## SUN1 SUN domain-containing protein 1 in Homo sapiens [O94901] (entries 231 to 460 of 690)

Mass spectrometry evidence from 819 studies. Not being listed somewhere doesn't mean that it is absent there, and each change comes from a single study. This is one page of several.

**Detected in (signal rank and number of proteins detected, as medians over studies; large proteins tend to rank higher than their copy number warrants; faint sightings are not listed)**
  umbilical vein endothelial cells | rank 2200 of 5400 (3 studies, 1900 to 3500)
  carotid atherosclerotic plaque | rank 2000 of 4400 (1 study)
  cortical organoids | rank 2100 of 4900 (4 studies, 1600 to 3400)
  U2OS cells | rank 2300 of 5400 (13 studies, middle half 1600 to 2500)
  NBL-S cells | rank 1900 of 3900 (1 study)
  MAST109 cells | rank 2900 of 8700 (1 study)
  B cells | rank 2100 of 4900 (2 studies, 1300 to 3000)
  pericytes | rank 2500 of 6500 (1 study)
  PNT1A cells | rank 2200 of 5300 (1 study)
  hCMEC/D3 cells | rank 2300 of 5500 (2 studies, 1500 to 3100)
  KCNR cells | rank 2900 of 8700 (1 study)
  ABC-1 cells | rank 1800 of 3300 (1 study)
  NCI-H23 cells | rank 2300 of 5400 (2 studies, 1600 to 3000)
  metastatic pancreatic ductal adenocarcinoma tumor | rank 2600 of 7000 (1 study)
  CD4+ T cells | rank 2700 of 7700 (1 study)
  HPAC cells | rank 2400 of 6100 (1 study)
  CuFi-5 cells | rank 1900 of 3700 (1 study)
  BT-474 cells | rank 2700 of 7700 (2 studies, 1900 to 3500)
  22Rv1 cells | rank 2300 of 5200 (7 studies, 1200 to 4500)
  dentate gyrus | rank 2200 of 4900 (1 study)
  MelJuSo cells | rank 2600 of 6700 (1 study)
  HL-60 cells | rank 2400 of 5800 (2 studies, 2100 to 2700)
  amniotic fluid cells | rank 1600 of 2700 (1 study)
  SCC13 cells | rank 2100 of 4400 (1 study)
  NCI-H1650 cells | rank 1800 of 3300 (1 study)
  H1975 cells | rank 1700 of 3000 (1 study)
  bile duct | rank 2200 of 4600 (1 study)
  U251 cells | rank 2600 of 6600 (2 studies, 2400 to 2700)
  triple-negative breast cancer cells | rank 1500 of 2300 (1 study)
  HAP1 cells | rank 2700 of 7100 (9 studies, middle half 2200 to 3200)
  iPS cells | rank 2100 of 4300 (3 studies, 1800 to 3300)
  granulosa cells | rank 2200 of 4600 (3 studies, 2100 to 2800)
  Caco-2 cells | rank 2500 of 6300 (2 studies, 2200 to 2900)
  visceral adipose tissue | rank 1600 of 2400 (2 studies, 1500 to 1600)
  MCF10A cells | rank 2500 of 6300 (7 studies, 1700 to 3500)
  AC16 cells (Homo sapiens with Severe acute respiratory syndrome coronavirus 2) | rank 2100 of 4400 (1 study)
  SK-N-BE(2)-C cells | rank 2200 of 4700 (1 study)
  HLE-B3 cells | rank 2200 of 4600 (1 study)
  iPSC-derived neuronal cells | rank 2800 of 7600 (1 study)
  LPS141 cells | rank 2600 of 6600 (1 study)
  skin organoid epidermis | rank 2700 of 7100 (1 study)
  induced neurons | rank 2800 of 7600 (3 studies, 2000 to 3000)
  ERα-CALUX cells | rank 2200 of 4700 (1 study)
  DAOY cells | rank 2700 of 7000 (1 study)
  Caco-2 cells (Homo sapiens with Severe acute respiratory syndrome coronavirus 2) | rank 2300 of 5200 (3 studies, 2100 to 2500)
  neuroepithelial stem cells | rank 1800 of 3200 (1 study)
  medulloblastoma | rank 2800 of 7700 (2 studies, 2600 to 3100)
  heart | rank 2100 of 4200 (3 studies, 1500 to 3000)
  HepAD38 cells | rank 2200 of 4400 (1 study)
  RCC4 cells | rank 2600 of 6300 (1 study)
  NALM-6 cells | rank 3000 of 8100 (1 study)
  Tig120 fibroblasts | rank 1900 of 3500 (1 study)
  MCF7 cells | rank 2600 of 6400 (17 studies, middle half 1800 to 2900)
  K029A cells | rank 2700 of 6600 (1 study)
  iPSC-derived neurons | rank 2700 of 6900 (5 studies, 920 to 4200)
  293T cells | rank 2900 of 7600 (1 study)
  HBEC3-KT cells | rank 2200 of 4600 (1 study)
  HT-29 cells | rank 2900 of 7500 (5 studies, 1500 to 3600)
  SNU-387 cells | rank 2600 of 6300 (2 studies, 2400 to 2900)
  H1299 cells | rank 2800 of 7300 (3 studies, 2700 to 5000)
  HMC3 cells | rank 3000 of 8100 (2 studies, 2700 to 3200)
  U-87 MG cells | rank 2900 of 7900 (2 studies, 1900 to 4000)
  SK-N-SH cells (Homo sapiens with Severe acute respiratory syndrome coronavirus 2) | rank 2300 of 4600 (1 study)
  pericytes (Homo sapiens with Human immunodeficiency virus 1 with Severe acute respiratory syndrome coronavirus 2) | rank 2700 of 6500 (1 study)
  QH cells | rank 2000 of 3500 (1 study)
  Ishikawa cells | rank 2700 of 6800 (1 study)
  podocytes | rank 1800 of 2900 (1 study)
  pericytes (Homo sapiens with Severe acute respiratory syndrome coronavirus 2) | rank 2700 of 6500 (1 study)
  kidney cortex | rank 2600 of 6200 (1 study)
  Panc 10.05 cells | rank 2500 of 5500 (1 study)
  HSC-6 cells | rank 1900 of 3200 (1 study)
  293T cells (Homo sapiens with Severe acute respiratory syndrome coronavirus 2) | rank 2900 of 7600 (1 study)
  VCaP cells | rank 2700 of 6300 (2 studies, 2600 to 2700)
  Ewing sarcoma cells | rank 2900 of 7300 (1 study)
  endothelial colony forming cells | rank 3100 of 8300 (1 study)
  pancreatic islets | rank 2600 of 5800 (2 studies, 1900 to 3300)
  neurons | rank 2600 of 5800 (1 study)
  nasal epithelium ALI culture | rank 2200 of 4300 (1 study)
  neuroblastoma cells | rank 2100 of 3800 (1 study)
  NCI-H2030 cells | rank 2500 of 5600 (2 studies, 2500 to 2600)
  HFF-1 cells | rank 2900 of 7200 (2 studies, 2200 to 3600)
  IMR-90 cells | rank 2900 of 7500 (1 study)
  nasal epithelium ALI culture (Homo sapiens with Severe acute respiratory syndrome coronavirus 2) | rank 2200 of 4300 (1 study)
  glioblastoma cells | rank 3200 of 8700 (2 studies, 1200 to 5100)
  nasal mucosa | rank 2200 of 4000 (1 study)
  SaOS-2 cells | rank 2900 of 7000 (1 study)
  anterior lens capsule | rank 2500 of 5500 (1 study)
  medulloblastoma tumor | rank 3100 of 8300 (1 study)
  HEK293 cells | rank 2900 of 7100 (32 studies, middle half 2500 to 3200)
  adipose tissue mast cells | rank 1900 of 3000 (1 study)
  trophoblast stem cells | rank 2500 of 5200 (2 studies, 1100 to 3900)
  RT-112 cells | rank 1800 of 2600 (1 study)
  double-positive cells | rank 2600 of 5800 (1 study)
  LNCaP cells | rank 2700 of 6100 (6 studies, 1500 to 4500)
  prostate tumor orthograft (Homo sapiens with Mus musculus) | rank 1900 of 3000 (1 study)
  PEO1 cells | rank 2800 of 6300 (1 study)
  pancreas | rank 2600 of 5400 (4 studies, 1300 to 3200)
  subcutaneous adipose tissue | rank 2200 of 3900 (3 studies, 1500 to 3300)
  cerebellum | rank 2000 of 3300 (1 study)
  A1847 cells | rank 2300 of 4400 (1 study)
  myoblasts (Homo sapiens with Zika virus) | rank 2000 of 3300 (1 study)
  patient-derived tumoroids | rank 2800 of 6600 (1 study)
  OVCAR-3 cells | rank 3300 of 8700 (2 studies, 2800 to 3700)
  colon organoids | rank 3000 of 7500 (1 study)
  H226 cells | rank 2000 of 3100 (1 study)
  patient-derived glioblastoma cells | rank 2300 of 4100 (1 study)
  RPE1 cells | rank 2500 of 5100 (2 studies, 2100 to 3000)
  myocardium | rank 1900 of 2800 (1 study)
  femoral artery | rank 2200 of 3600 (1 study)
  skin mast cells | rank 1900 of 2900 (1 study)
  HUVEC-CS cells | rank 2800 of 5900 (1 study)
  A549-ACE2 cells | rank 2800 of 6000 (2 studies, 1900 to 3600)
  colon submucosa/wall | rank 2000 of 3000 (1 study)
  hTERT RPE-1 cells | rank 3200 of 7800 (2 studies, 1600 to 4800)
  GSC456 glioblastoma stem cells | rank 3000 of 7000 (1 study)
  cerebral organoids | rank 3000 of 6800 (5 studies, 1600 to 3400)
  HUVEC | rank 2900 of 6500 (5 studies, 1700 to 3700)
  T-REx-293 cells | rank 3100 of 7100 (2 studies, 2600 to 3600)
  dermal fibroblasts | rank 2800 of 5900 (5 studies, 1200 to 4200)
  colon cancer cells | rank 2900 of 6100 (1 study)
  AGS cells | rank 2700 of 5300 (3 studies, 2100 to 4500)
  A549-ACE2 cells (Homo sapiens with Severe acute respiratory syndrome coronavirus 2) | rank 2800 of 6000 (2 studies, 2100 to 3600)
  telencephalic organoids | rank 2800 of 5900 (1 study)
  DU145 cells | rank 2900 of 6200 (2 studies, 2800 to 3000)
  ovarian clear cell carcinoma cells | rank 2900 of 6100 (1 study)
  trophectoderm-like cells | rank 3500 of 8600 (1 study)
  OMM2.5 cells | rank 2200 of 3400 (1 study)
  HepG2 cells | rank 3200 of 7200 (15 studies, middle half 2400 to 4300)
  skin fibroblasts | rank 2500 of 4500 (4 studies, 1800 to 3000)
  skull | rank 2400 of 4200 (2 studies, 2200 to 2700)
  myoblasts | rank 2200 of 3400 (1 study)
  HFFF-TERT fibroblasts (Homo sapiens with human cytomegalovirus) | rank 2900 of 5800 (1 study)
  dermal microvascular endothelial cells | rank 3100 of 6700 (2 studies, 1800 to 4400)
  breast tumor | rank 2600 of 4600 (5 studies, 2100 to 3200)
  liver spheroids | rank 2900 of 5900 (1 study)
  head and neck squamous cell carcinoma tumor | rank 3600 of 9200 (1 study)
  muscle-tendon tissue | rank 2100 of 3000 (1 study)
  SKOV3-IP1 cells | rank 3000 of 6300 (1 study)
  A549 cells | rank 3200 of 6900 (17 studies, middle half 2500 to 4100)
  internal thoracic artery endothelial cells | rank 2100 of 3000 (1 study)
  exocrine pancreas | rank 3100 of 6700 (1 study)
  PC-3 cells | rank 3100 of 6400 (9 studies, middle half 1900 to 3300)
  keratinocytes | rank 2400 of 4000 (2 studies, 2200 to 2700)
  prefrontal cortex | rank 3500 of 8500 (1 study)
  bone marrow plasma cells | rank 3000 of 5900 (1 study)
  DLD-1 cells | rank 3100 of 6600 (5 studies, 1800 to 4600)
  A549-hACE2 cells | rank 3200 of 6700 (1 study)
  iPSC-derived retinal pigment epithelium | rank 3400 of 7600 (1 study)
  skull bone marrow | rank 2600 of 4300 (1 study)
  Kasumi-1 cells | rank 2800 of 5200 (2 studies, 2600 to 3000)
  dermal lymphatic endothelial cells | rank 2600 of 4600 (1 study)
  intestinal organoid monolayers (Homo sapiens with microbial community) | rank 3100 of 6300 (1 study)
  A375 cells | rank 3000 of 6100 (7 studies, 2200 to 4000)
  2102Ep cells | rank 2200 of 3200 (1 study)
  K562 cells | rank 3200 of 6900 (15 studies, middle half 2300 to 3700)
  pluripotent stem cells | rank 2900 of 5600 (1 study)
  A549-hACE2 cells (Homo sapiens with Severe acute respiratory syndrome coronavirus 2) | rank 3200 of 6700 (1 study)
  KM12SM cells | rank 3200 of 6700 (1 study)
  meibomian gland carcinoma cells | rank 2400 of 3800 (1 study)
  SiHa cells (Homo sapiens with Human papillomavirus type 16) | rank 2500 of 3900 (1 study)
  LGG275 astrocytoma cells | rank 2900 of 5300 (1 study)
  HK-2 cells (Homo sapiens with Severe acute respiratory syndrome coronavirus 2) | rank 2600 of 4300 (1 study)
  limbal epithelial stem cells | rank 2600 of 4100 (1 study)
  iPSC-derived midbrain progenitor cells | rank 3300 of 6700 (1 study)
  kidney endothelial cells | rank 3700 of 8500 (1 study)
  A549 cells (Homo sapiens with Influenza A virus) | rank 3700 of 8600 (3 studies, 1300 to 5300)
  stratum corneum | rank 2400 of 3500 (1 study)
  colon | rank 2700 of 4400 (4 studies, 1900 to 2800)
  DKFZ-BT40 cells | rank 3000 of 5600 (1 study)
  OKF6/TERT1 cells | rank 2600 of 4100 (1 study)
  transplanted colon organoids | rank 3300 of 6700 (1 study)
  hESC-derived organoids | rank 3500 of 7200 (1 study)
  HMy2.C1R cells | rank 3600 of 7700 (1 study)
  SK-MEL-147 cells | rank 3700 of 8000 (1 study)
  RPMI-8226 cells | rank 3200 of 6200 (2 studies, 2700 to 3700)
  lung endothelial cells | rank 3800 of 8500 (1 study)
  pancreatic stellate cells | rank 2700 of 4200 (1 study)
  coronary artery endothelial cells | rank 2900 of 4800 (1 study)
  GP2d cells | rank 3300 of 6200 (1 study)
  H460 cells | rank 3400 of 6500 (1 study)
  MM6 cells | rank 3200 of 5900 (1 study)
  stem cell-derived cerebral organoids | rank 3100 of 5600 (1 study)
  MFM223 and MDA-MB-231 cells | rank 3500 of 6900 (1 study)
  IGROV1 cells | rank 3000 of 5200 (1 study)
  kidney | rank 2800 of 4500 (3 studies, 2100 to 3300)
  aortic smooth muscle cells | rank 3100 of 5300 (1 study)
  N/TERT keratinocytes | rank 2900 of 4700 (1 study)
  colon mucosa | rank 2900 of 4600 (2 studies, 2300 to 3400)
  pluripotent stem cell-derived neurons | rank 2700 of 4100 (1 study)
  pleura | rank 3200 of 5500 (1 study)
  LS174T cells | rank 3300 of 6000 (1 study)
  AC16 cells | rank 3400 of 6500 (2 studies, 2600 to 4300)
  NT2-D1 cells | rank 3000 of 5000 (1 study)
  jejunal enteroids | rank 3500 of 6700 (1 study)
  SK-MEL-2 cells | rank 3500 of 6600 (1 study)
  pancreatic duct-like organoids | rank 3100 of 5200 (2 studies, 2100 to 4100)
  liver | rank 3100 of 5100 (7 studies, 610 to 4100)
  brain endothelial cells | rank 4000 of 8500 (1 study)
  LM3 cells | rank 3100 of 5300 (1 study)
  OCI-Ly1 cells | rank 3800 of 7900 (1 study)
  cardiac endothelial cells | rank 4000 of 8400 (1 study)
  right atrium | rank 3200 of 5300 (1 study)
  RKO cells | rank 3300 of 5900 (5 studies, 2800 to 4900)
  Huh1 cells | rank 3300 of 5900 (2 studies, 2400 to 4200)
  SK-OV-3 cells | rank 2900 of 4400 (2 studies, 2600 to 3300)
  liver endothelial cells | rank 4100 of 8400 (1 study)
  white matter | rank 3700 of 6900 (1 study)
  AMO-1 cells | rank 3200 of 5300 (1 study)
  colorectal cancer organoids | rank 3600 of 6400 (1 study)
  blood outgrowth endothelial cells | rank 4100 of 8300 (1 study)
  SET-2 cells | rank 3500 of 5900 (1 study)
  HEK293T cells (Homo sapiens with Severe acute respiratory syndrome coronavirus 2) | rank 3300 of 5200 (1 study)
  hepatocytes | rank 3100 of 4700 (2 studies, 2800 to 3400)
  A2780 cells | rank 3600 of 6300 (2 studies, 3200 to 4000)
  aortic endothelial cells | rank 4200 of 8600 (1 study)
  oral squamous cell carcinoma | rank 3100 of 4600 (1 study)
  A549 cells (Homo sapiens with Influenza B virus) | rank 3300 of 5300 (1 study)
  brain | rank 3200 of 4900 (2 studies, 3000 to 3500)
  SW620 cells | rank 3800 of 6800 (3 studies, 1700 to 3900)
  KG-1 cells | rank 3600 of 6000 (1 study)
  jejunal mucosa | rank 3700 of 6400 (1 study)
  NIH:OVCAR-3 cells | rank 3300 of 4900 (1 study)
  high-grade glioma | rank 3200 of 4600 (1 study)
  PL-21 cells | rank 3600 of 5700 (1 study)
  HEL cells | rank 3500 of 5500 (1 study)
  HEK293T cells | rank 3800 of 6300 (24 studies, middle half 3000 to 4300)
  KURAMOCHI cells | rank 3400 of 5100 (1 study)
  myotubes | rank 3300 of 4800 (1 study)
  NB4 cells | rank 3700 of 6000 (1 study)
  liver metastasis | rank 4000 of 7000 (1 study)